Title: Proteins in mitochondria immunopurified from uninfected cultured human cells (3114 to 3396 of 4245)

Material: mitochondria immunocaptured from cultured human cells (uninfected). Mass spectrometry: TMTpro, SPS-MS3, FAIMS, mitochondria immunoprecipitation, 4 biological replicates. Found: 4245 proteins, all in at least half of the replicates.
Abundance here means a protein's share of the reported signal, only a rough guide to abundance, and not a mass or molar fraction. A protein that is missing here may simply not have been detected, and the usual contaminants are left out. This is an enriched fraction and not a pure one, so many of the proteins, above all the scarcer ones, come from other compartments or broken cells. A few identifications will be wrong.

rank,gene name,description,amount (ppm),annotated in
3114,DDX51,ATP-dependent RNA helicase DDX51,6.7,nucleus and nucleolus
3115,NSDHL,"Sterol-4-alpha-carboxylate 3-dehydrogenase, decarboxylating",6.7,endoplasmic reticulum and lipid droplet
3116,TFPT,TCF3 fusion partner,6.7,nucleus
3117,CBY1,Protein chibby homolog 1,6.7,nucleus and cytoplasm
3118,ATP6V0A1,V-type proton ATPase 116 kDa subunit a 1,6.7,cytoplasmic vesicle and clathrin-coated vesicle membrane
3119,KAT8,Histone acetyltransferase KAT8,6.7,nucleus and chromosome
3120,CRNKL1,Crooked neck-like protein 1,6.6,nucleus
3121,CUL1,Cullin-1,6.6,
3122,MYO18A,Unconventional myosin-XVIIIa,6.6,Golgi and cytoplasm
3123,NHS,Actin remodeling regulator NHS,6.6,apical cell membrane and cell projection
3124,KNL1,Outer kinetochore KNL1 complex subunit KNL1,6.6,nucleus and chromosome
3125,SLK,STE20-like serine/threonine-protein kinase,6.6,cytoplasm
3126,CTSK,Cathepsin K,6.6,lysosome and secreted
3127,WDHD1,WD repeat and HMG-box DNA-binding protein 1,6.6,nucleus and nucleoplasm
3128,NFIB,Nuclear factor 1 B-type,6.6,nucleus
3129,OXSR1,Serine/threonine-protein kinase OSR1,6.6,cytoplasm
3130,PSMA4,Proteasome subunit alpha type-4,6.6,cytoplasm and nucleus
3131,VANGL1,Vang-like protein 1,6.5,cell membrane
3132,MPDZ,Multiple PDZ domain protein,6.5,cell membrane and apical cell membrane
3133,STRBP,Spermatid perinuclear RNA-binding protein,6.5,cytoplasm
3134,DTNB/DTNA,Dystrobrevin beta,6.5,cytoplasm and postsynaptic density
3135,THG1L,Probable tRNA(His) guanylyltransferase,6.5,cytoplasm and mitochondrion
3136,PARD6B,Partitioning defective 6 homolog beta,6.5,cytoplasm and cell membrane
3137,ABCB8,Mitochondrial potassium channel ATP-binding subunit,6.5,mitochondrion
3138,PTDSS2,Phosphatidylserine synthase 2,6.4,endoplasmic reticulum
3139,TAF15,TATA-binding protein-associated factor 2N,6.4,nucleus and cytoplasm
3140,MAP2K1,Dual specificity mitogen-activated protein kinase kinase 1,6.4,cytoplasm and cytoskeleton
3141,TYRO3,Tyrosine-protein kinase receptor TYRO3,6.4,cell membrane
3142,TAOK2,Serine/threonine-protein kinase TAO2,6.4,cytoplasmic vesicle membrane and cytoplasm
3143,PEX11B,Peroxisomal membrane protein 11B,6.4,peroxisome
3144,DNAJC14,DnaJ homolog subfamily C member 14,6.4,endoplasmic reticulum
3145,PICALM,Phosphatidylinositol-binding clathrin assembly protein,6.4,cell membrane and membrane
3146,NASP,Nuclear autoantigenic sperm protein,6.3,cytoplasm and nucleus
3147,RRAS2,Ras-related protein R-Ras2,6.3,cell membrane and Golgi
3148,CEPT1,Choline/ethanolaminephosphotransferase 1,6.3,endoplasmic reticulum and nucleus
3149,RACK1,Small ribosomal subunit protein RACK1,6.3,cell membrane and cytoplasm
3150,MED6,Mediator of RNA polymerase II transcription subunit 6,6.3,nucleus
3151,TCF7/LEF1,Transcription factor 7,6.3,nucleus
3152,LIFR,Leukemia inhibitory factor receptor,6.3,cell membrane and secreted
3153,ZNF318,Zinc finger protein 318,6.3,nucleus
3154,VTI1A,Vesicle transport through interaction with t-SNAREs homolog 1A,6.2,cytoplasmic vesicle and Golgi
3155,ZNF106,Zinc finger protein 106,6.2,nucleus and nucleolus
3156,PSMD9,26S proteasome non-ATPase regulatory subunit 9,6.2,
3157,NPTN,Neuroplastin,6.2,cell membrane and postsynaptic density
3158,PSMC6,26S proteasome regulatory subunit 10B,6.2,cytoplasm and nucleus
3159,ARSB,Arylsulfatase B,6.2,lysosome and cell surface
3160,TAP1,Antigen peptide transporter 1,6.2,endoplasmic reticulum
3161,NCOA5,Nuclear receptor coactivator 5,6.2,nucleus
3162,SLC39A14,Metal cation symporter ZIP14,6.2,cell membrane and apical cell membrane
3163,KMT2B,Histone-lysine N-methyltransferase 2B,6.2,nucleus
3164,SKA3,Spindle and kinetochore-associated protein 3,6.2,cytoplasm and cytoskeleton
3165,RBM6,RNA-binding protein 6,6.2,nucleus
3166,CXXC1,CXXC-type zinc finger protein 1,6.2,nucleus
3167,BRD4,Bromodomain-containing protein 4,6.1,nucleus and chromosome
3168,RNF40,E3 ubiquitin-protein ligase BRE1B,6.1,nucleus
3169,TGFBI,Transforming growth factor-beta-induced protein ig-h3,6.1,secreted and extracellular space
3170,EHD2,EH domain-containing protein 2,6.1,cell membrane and membrane
3171,STIM2,Stromal interaction molecule 2,6.1,endoplasmic reticulum
3172,TRIM24,Transcription intermediary factor 1-alpha,6.1,nucleus and cytoplasm
3173,ACTR1A,Alpha-centractin,6.1,cytoplasm and cytoskeleton
3174,SGO1,Shugoshin 1,6.1,nucleus and chromosome
3175,PARD3,Partitioning defective 3 homolog,6.1,cytoplasm and endomembrane system
3176,B3GALT6,"Beta-1,3-galactosyltransferase 6",6.1,Golgi
3177,HINT3,Adenosine 5'-monophosphoramidase HINT3,6.1,cytoplasm and nucleus
3178,OSGEPL1,"tRNA N6-adenosine threonylcarbamoyltransferase, mitochondrial",6.1,mitochondrion
3179,MAX,Protein max,6,nucleus and cell projection
3180,LPCAT1,Lysophosphatidylcholine acyltransferase 1,6,endoplasmic reticulum and Golgi
3181,AFG2A,ATPase family gene 2 protein homolog A,6,cytoplasm and mitochondrion
3182,TRIM27,Zinc finger protein RFP,6,nucleus and cytoplasm
3183,PHF23,PHD finger protein 23,6,nucleus and cytoplasm
3184,ETFRF1,Electron transfer flavoprotein regulatory factor 1,6,mitochondrion
3185,RAMAC,RNA guanine-N7 methyltransferase activating subunit,6,nucleus
3186,CC2D2A,Coiled-coil and C2 domain-containing protein 2A,6,cytoplasm and cytoskeleton
3187,HELLS,Lymphoid-specific helicase,5.9,nucleus
3188,H2BC26,Histone H2B type 3-B,5.9,nucleus and chromosome
3189,GNPAT,Dihydroxyacetone phosphate acyltransferase,5.9,peroxisome
3190,CHPF,Chondroitin sulfate synthase 2,5.9,Golgi and cytoplasm
3191,PRKCD,Protein kinase C delta type,5.9,cytoplasm and perinuclear region
3192,STX3,Syntaxin-3,5.9,apical cell membrane and nucleus
3193,RLIM,E3 ubiquitin-protein ligase RLIM,5.9,nucleus
3194,SCAMP4,Secretory carrier-associated membrane protein 4,5.9,membrane
3195,GTF2H1,General transcription factor IIH subunit 1,5.9,nucleus
3196,PCSK9,Proprotein convertase subtilisin/kexin type 9,5.9,cytoplasm and secreted
3197,TRIM7,E3 ubiquitin-protein ligase TRIM7,5.8,nucleus and cytoplasm
3198,EMC3,ER membrane protein complex subunit 3,5.8,endoplasmic reticulum
3199,MYH10,Myosin-10,5.8,cell projection and lamellipodium
3200,EDEM3,ER degradation-enhancing alpha-mannosidase-like protein 3,5.8,endoplasmic reticulum
3201,ACLY,ATP-citrate synthase,5.8,cytoplasm and cytosol
3202,MUS81,Structure-specific endonuclease subunit MUS81,5.8,nucleus and nucleolus
3203,ASS1,Argininosuccinate synthase,5.8,cytoplasm and cytosol
3204,SREBF2,Sterol regulatory element-binding protein 2,5.8,endoplasmic reticulum and Golgi
3205,COL4A3,Collagen alpha-3(IV) chain,5.8,secreted and extracellular space
3206,ZBTB21,Zinc finger and BTB domain-containing protein 21,5.8,nucleus
3207,CASP8AP2,CASP8-associated protein 2,5.8,cytoplasm and nucleus
3208,PROSER3,Proline and serine rich 3,5.8,
3209,PPP1R18,Phostensin,5.7,cytoplasm and cytoskeleton
3210,ZNF134,Zinc finger protein 134,5.7,nucleus
3211,GAS2L3,GAS2-like protein 3,5.7,cytoplasm and cytoskeleton
3212,DCTN5,Dynactin subunit 5,5.7,cytoplasm and cytoskeleton
3213,SLC1A4,Neutral amino acid transporter A,5.7,membrane and melanosome
3214,SPAG9,C-Jun-amino-terminal kinase-interacting protein 4,5.7,cytoplasm and perinuclear region
3215,POLA1,DNA polymerase alpha catalytic subunit,5.7,nucleus and cytoplasm
3216,CGAS,Cyclic GMP-AMP synthase,5.7,nucleus and chromosome
3217,ARHGAP21,Rho GTPase-activating protein 21,5.7,Golgi and cell junction
3218,USP33,Ubiquitin carboxyl-terminal hydrolase 33,5.7,cytoplasm and perinuclear region
3219,IQGAP3,Ras GTPase-activating-like protein IQGAP3,5.7,
3220,CD109,CD109 antigen,5.6,cell membrane
3221,PYURF,"Protein preY, mitochondrial",5.6,mitochondrion
3222,PRSS56,Serine protease 56,5.6,
3223,PPP1R9A,Neurabin-1,5.6,cytoplasm and cytoskeleton
3224,GEMIN5,Gem-associated protein 5,5.6,nucleus and nucleoplasm
3225,TNKS1BP1,182 kDa tankyrase-1-binding protein,5.6,nucleus and cytoplasm
3226,MCM3,DNA replication licensing factor MCM3,5.6,nucleus and chromosome
3227,CFDP1,Craniofacial development protein 1,5.5,chromosome and centromere
3228,VWA5A,von Willebrand factor A domain-containing protein 5A,5.5,
3229,NDE1,Nuclear distribution protein nudE homolog 1,5.5,cytoplasm and cytoskeleton
3230,WTAP,Pre-mRNA-splicing regulator WTAP,5.5,nucleus and nucleoplasm
3231,CDK11B,Cyclin-dependent kinase 11B,5.5,cytoplasm and nucleus
3232,DYNC1LI1,Cytoplasmic dynein 1 light intermediate chain 1,5.5,cytoplasm and chromosome
3233,PSMD7,26S proteasome non-ATPase regulatory subunit 7,5.5,
3234,ODF2L,Protein BCAP,5.5,cytoplasm and cytoskeleton
3235,CSNK1E,Casein kinase I isoform epsilon,5.5,cytoplasm and nucleus
3236,P4HA3,Prolyl 4-hydroxylase subunit alpha-3,5.5,endoplasmic reticulum
3237,TEDC1,Tubulin epsilon and delta complex protein 1,5.5,cell projection and cilium
3238,USP7,Ubiquitin carboxyl-terminal hydrolase 7,5.5,nucleus and cytoplasm
3239,FBXL4,F-box/LRR-repeat protein 4,5.5,cytoplasm and nucleus
3240,AGO3,Protein argonaute-3,5.5,cytoplasm and p-body
3241,METAP2,Methionine aminopeptidase 2,5.5,cytoplasm
3242,DZIP1L,Cilium assembly protein DZIP1L,5.5,cytoplasm and cytoskeleton
3243,ESPL1,Separin,5.5,cytoplasm and nucleus
3244,SPIN1,Spindlin-1,5.5,nucleus and nucleolus
3245,DAZAP1,DAZ-associated protein 1,5.5,cytoplasm and nucleus
3246,LTBP1,Latent-transforming growth factor beta-binding protein 1,5.5,secreted and extracellular space
3247,BAIAP2L1,BAR/IMD domain-containing adapter protein 2-like 1,5.4,cytoplasm and cytoskeleton
3248,SS18L1,Calcium-responsive transactivator,5.4,nucleus and chromosome
3249,GTPBP2,GTP-binding protein 2,5.4,
3250,EIF3C/EIF3CL,Eukaryotic translation initiation factor 3 subunit C,5.4,cytoplasm
3251,OVCA2,Esterase OVCA2,5.4,
3252,H2AX,Histone H2AX,5.4,nucleus and chromosome
3253,CEP55,Centrosomal protein of 55 kDa,5.4,cytoplasm and cytoskeleton
3254,SMARCA2,SWI/SNF-related matrix-associated actin-dependent regulator of chromatin subfamily A member 2,5.4,nucleus
3255,FKBP7,Peptidyl-prolyl cis-trans isomerase FKBP7,5.4,endoplasmic reticulum
3256,DPM3,Dolichol-phosphate mannosyltransferase subunit 3,5.3,endoplasmic reticulum
3257,NSUN3,"tRNA (cytosine(34)-C(5))-methyltransferase, mitochondrial",5.3,mitochondrion
3258,RAD18,E3 ubiquitin-protein ligase RAD18,5.3,nucleus and cytoplasm
3259,CKMT1A,"Creatine kinase U-type, mitochondrial",5.3,mitochondrion
3260,PPP1R35,Protein phosphatase 1 regulatory subunit 35,5.3,cytoplasm and cytoskeleton
3261,RASSF1,Ras association domain-containing protein 1,5.3,cytoplasm and cytoskeleton
3262,MICALL1,MICAL-like protein 1,5.3,recycling endosome membrane and late endosome membrane
3263,EIF4H,Eukaryotic translation initiation factor 4H,5.3,cytoplasm and perinuclear region
3264,YAF2,YY1-associated factor 2,5.3,nucleus
3265,SNX2,Sorting nexin-2,5.2,early endosome membrane and cell projection
3266,ZNF691,Zinc finger protein 691,5.2,nucleus
3267,MED11,Mediator of RNA polymerase II transcription subunit 11,5.2,nucleus
3268,PIN1,Peptidyl-prolyl cis-trans isomerase NIMA-interacting 1,5.2,nucleus and cytoplasm
3269,MGST2,Microsomal glutathione S-transferase 2,5.2,endoplasmic reticulum and microsome membrane
3270,PRPF38A,Pre-mRNA-splicing factor 38A,5.2,nucleus
3271,SP1,Transcription factor Sp1,5.2,nucleus and cytoplasm
3272,PHF2,Lysine-specific demethylase PHF2,5.2,nucleus and nucleolus
3273,CCDC50,Coiled-coil domain-containing protein 50,5.2,cytoplasm
3274,MTA1,Metastasis-associated protein MTA1,5.2,nucleus and cytoplasm
3275,CLCN7,H(+)/Cl(-) exchange transporter 7,5.2,lysosome
3276,TAX1BP1,Tax1-binding protein 1,5.2,cytoplasm and mitochondrion
3277,CIAO2B,Cytosolic iron-sulfur assembly component 2B,5.2,nucleus and cytoplasm
3278,ARID3A,AT-rich interactive domain-containing protein 3A,5.1,nucleus and cytoplasm
3279,TCIM,Transcriptional and immune response regulator,5.1,cytoplasm and nucleus
3280,TUBD1,Tubulin delta chain,5.1,nucleus and cytoplasm
3281,AKNA,Microtubule organization protein AKNA,5.1,cytoplasm and cytoskeleton
3282,NOSIP,Nitric oxide synthase-interacting protein,5.1,cytoplasm and nucleus
3283,MYO9B,Unconventional myosin-IXb,5.1,cytoplasm and cell cortex
3284,DOCK7,Dedicator of cytokinesis protein 7,5.1,cell projection and axon
3285,DDAH1,"N(G),N(G)-dimethylarginine dimethylaminohydrolase 1",5.1,
3286,POLR3C,DNA-directed RNA polymerase III subunit RPC3,5.1,nucleus
3287,DHX8,ATP-dependent RNA helicase DHX8,5.1,nucleus
3288,DHRS7B,Dehydrogenase/reductase SDR family member 7B,5.1,endoplasmic reticulum
3289,ETV3,ETS translocation variant 3,5,nucleus
3290,SPIRE1,Protein spire homolog 1,5,cytoplasm and cytoskeleton
3291,EIF4ENIF1,Eukaryotic translation initiation factor 4E transporter,5,cytoplasm and p-body
3292,MARS1,"Methionine--tRNA ligase, cytoplasmic",5,cytoplasm and cytosol
3293,L3MBTL3,Lethal(3)malignant brain tumor-like protein 3,5,nucleus
3294,CHD7,Chromodomain-helicase-DNA-binding protein 7,5,nucleus and nucleolus
3295,TNPO1,Transportin-1,5,cytoplasm and nucleus
3296,CDCA7,Cell division cycle-associated protein 7,5,nucleus and cytoplasm
3297,HOOK3,Protein Hook homolog 3,5,cytoplasm and cytoskeleton
3298,PLPP6,Polyisoprenoid diphosphate/phosphate phosphohydrolase PLPP6,4.9,endoplasmic reticulum and nucleus
3299,DLG1,Disks large homolog 1,4.9,cell membrane and basolateral cell membrane
3300,PSRC1,Proline/serine-rich coiled-coil protein 1,4.9,cytoplasm and cytoskeleton
3301,EIF4A1,Eukaryotic initiation factor 4A-I,4.9,cytoplasm and perinuclear region
3302,MBNL1,Muscleblind-like protein 1,4.9,nucleus and cytoplasm
3303,PLXDC2,Plexin domain-containing protein 2,4.9,membrane
3304,RPAP2,Putative RNA polymerase II subunit B1 CTD phosphatase RPAP2,4.9,cytoplasm and nucleus
3305,CCNT1,Cyclin-T1,4.9,nucleus
3306,GBF1,Golgi-specific brefeldin A-resistance guanine nucleotide exchange factor 1,4.9,Golgi and endoplasmic reticulum
3307,HYI,Putative hydroxypyruvate isomerase,4.9,
3308,TMEM132A,Transmembrane protein 132A,4.9,Golgi and endoplasmic reticulum
3309,NLE1,Notchless protein homolog 1,4.9,nucleus and nucleolus
3310,TUSC3,Dolichyl-diphosphooligosaccharide--protein glycosyltransferase subunit TUSC3,4.9,endoplasmic reticulum
3311,SLC5A4,Probable glucose sensor protein SLC5A4,4.9,cell membrane
3312,AHDC1,Transcription factor Gibbin,4.9,nucleus and chromosome
3313,CD99,CD99 antigen,4.9,membrane
3314,DNMT1,DNA (cytosine-5)-methyltransferase 1,4.8,nucleus
3315,SPTLC1,Serine palmitoyltransferase 1,4.8,endoplasmic reticulum
3316,KAT6A,Histone acetyltransferase KAT6A,4.8,nucleus and nucleolus
3317,INF2,Inverted formin-2,4.8,cytoplasm and perinuclear region
3318,CAVIN2,Caveolae-associated protein 2,4.8,cytoplasm and cytosol
3319,KAT6B,Histone acetyltransferase KAT6B,4.8,nucleus
3320,C2orf69,Mitochondrial protein C2orf69,4.8,mitochondrion
3321,RPA2,Replication protein A 32 kDa subunit,4.8,nucleus and pml body
3322,WNT10B,Protein Wnt-10b,4.8,secreted and extracellular space
3323,CUL2,Cullin-2,4.8,nucleus
3324,CTPS2,CTP synthase 2,4.8,
3325,TIMP1,Metalloproteinase inhibitor 1,4.8,secreted
3326,MED1,Mediator of RNA polymerase II transcription subunit 1,4.7,nucleus
3327,SEH1L,Nucleoporin SEH1,4.7,chromosome and centromere
3328,EIF3D,Eukaryotic translation initiation factor 3 subunit D,4.7,cytoplasm
3329,FAM241B,Protein FAM241B,4.7,membrane
3330,ACTR3,Actin-related protein 3,4.7,cytoplasm and cytoskeleton
3331,BMP6,Bone morphogenetic protein 6,4.7,secreted
3332,UTP14C,U3 small nucleolar RNA-associated protein 14 homolog C,4.7,nucleus and nucleolus
3333,VTA1,Vacuolar protein sorting-associated protein VTA1 homolog,4.6,cytoplasm and endosome membrane
3334,MED20,Mediator of RNA polymerase II transcription subunit 20,4.6,nucleus
3335,VARS1,Valine--tRNA ligase,4.6,
3336,CHLSN,Protein cholesin,4.6,secreted
3337,CHMP1A,Charged multivesicular body protein 1a,4.6,cytoplasm and endosome membrane
3338,OGFOD3,2-oxoglutarate and iron-dependent oxygenase domain-containing protein 3,4.6,membrane
3339,LRP1,Prolow-density lipoprotein receptor-related protein 1,4.6,cell membrane and membrane
3340,F8A1,40-kDa huntingtin-associated protein,4.6,cytoplasm and nucleus
3341,KIAA1671,Uncharacterized protein KIAA1671,4.6,
3342,ZNF143,Zinc finger protein 143,4.5,nucleus
3343,CLIC1,Chloride intracellular channel protein 1,4.5,nucleus and cytoplasm
3344,SIN3A,Paired amphipathic helix protein Sin3a,4.5,nucleus and nucleolus
3345,KANSL2,KAT8 regulatory NSL complex subunit 2,4.5,nucleus and mitochondrion
3346,PSMD6,26S proteasome non-ATPase regulatory subunit 6,4.5,
3347,ERCC4,DNA repair endonuclease XPF,4.5,nucleus and chromosome
3348,GNAI1,Guanine nucleotide-binding protein G(i) subunit alpha-1,4.5,nucleus and cytoplasm
3349,LNPK,Endoplasmic reticulum junction formation protein lunapark,4.5,endoplasmic reticulum
3350,CHID1,Chitinase domain-containing protein 1,4.5,secreted and lysosome
3351,ZNF524,Zinc finger protein 524,4.5,nucleus
3352,EGFL7,Epidermal growth factor-like protein 7,4.5,secreted and extracellular space
3353,ZNF207,BUB3-interacting and GLEBS motif-containing protein ZNF207,4.5,nucleus and chromosome
3354,TUT4,Terminal uridylyltransferase 4,4.4,nucleus and cytoplasm
3355,PPRC1,Peroxisome proliferator-activated receptor gamma coactivator-related protein 1,4.4,nucleus
3356,EPS8L1,Epidermal growth factor receptor kinase substrate 8-like protein 1,4.4,cytoplasm
3357,S100A13,Protein S100-A13,4.4,cytoplasm and secreted
3358,MTUS1,Microtubule-associated tumor suppressor 1,4.4,mitochondrion and Golgi
3359,TRPM7,Transient receptor potential cation channel subfamily M member 7,4.4,cell membrane and cytoplasmic vesicle membrane
3360,PYM1,Partner of Y14 and mago,4.4,cytoplasm and nucleus
3361,WDR76,WD repeat-containing protein 76,4.4,
3362,WDR55,WD repeat-containing protein 55,4.4,nucleus and nucleolus
3363,CLPTM1L,Lipid scramblase CLPTM1L,4.4,endoplasmic reticulum
3364,CDK1,Cyclin-dependent kinase 1,4.4,nucleus and cytoplasm
3365,SEC11C,Signal peptidase complex catalytic subunit SEC11C,4.3,endoplasmic reticulum
3366,LRRC8A,Volume-regulated anion channel subunit LRRC8A,4.3,cell membrane and lysosome
3367,WDR89,WD repeat-containing protein 89,4.3,
3368,SREBF1,Sterol regulatory element-binding protein 1,4.3,endoplasmic reticulum and Golgi
3369,ITPA,Inosine triphosphate pyrophosphatase,4.3,cytoplasm
3370,WAC,WW domain-containing adapter protein with coiled-coil,4.3,nucleus
3371,ZNF462,Zinc finger protein 462,4.3,nucleus
3372,AP3B1,AP-3 complex subunit beta-1,4.3,cytoplasmic vesicle and clathrin-coated vesicle membrane
3373,YWHAH,14-3-3 protein eta,4.3,
3374,DTWD2,tRNA-uridine aminocarboxypropyltransferase 2,4.3,cytoplasm and nucleus
3375,CHERP,Calcium homeostasis endoplasmic reticulum protein,4.3,cytoplasm and perinuclear region
3376,CCDC12,Coiled-coil domain-containing protein 12,4.3,
3377,CCDC61,Centrosomal protein CCDC61,4.3,cytoplasm and cytoskeleton
3378,CSTF2,Cleavage stimulation factor subunit 2,4.2,nucleus
3379,NUP155,Nuclear pore complex protein Nup155,4.2,nucleus and nuclear pore complex
3380,NEMP1,Nuclear envelope integral membrane protein 1,4.2,nucleus
3381,FASTKD3,"FAST kinase domain-containing protein 3, mitochondrial",4.2,mitochondrion
3382,ZNF8,Zinc finger protein 8,4.2,nucleus
3383,MPHOSPH8,M-phase phosphoprotein 8,4.2,nucleus and chromosome
3384,GRAMD4,GRAM domain-containing protein 4,4.2,mitochondrion and endoplasmic reticulum
3385,RBM7,RNA-binding protein 7,4.2,nucleus and nucleoplasm
3386,NICOL1,NELL2-interacting cell ontogeny regulator 1,4.1,secreted and cytoplasm
3387,CDK17,Cyclin-dependent kinase 17,4.1,
3388,FOXP4,Forkhead box protein P4,4.1,nucleus
3389,CKB,Creatine kinase B-type,4.1,cytoplasm and cytosol
3390,ARL8B,ADP-ribosylation factor-like protein 8B,4.1,late endosome membrane and lysosome
3391,SGMS1,Phosphatidylcholine:ceramide cholinephosphotransferase 1,4.1,Golgi
3392,ZC3H3,Zinc finger CCCH domain-containing protein 3,4.1,nucleus
3393,TIMM17A,Mitochondrial import inner membrane translocase subunit Tim17-A,4.1,mitochondrion
3394,AP1AR,AP-1 complex-associated regulatory protein,4.1,Golgi and late endosome
3395,STK4,Serine/threonine-protein kinase 4,4.1,cytoplasm and nucleus
3396,PHLDA3,Pleckstrin homology-like domain family A member 3,4.1,cytoplasm and membrane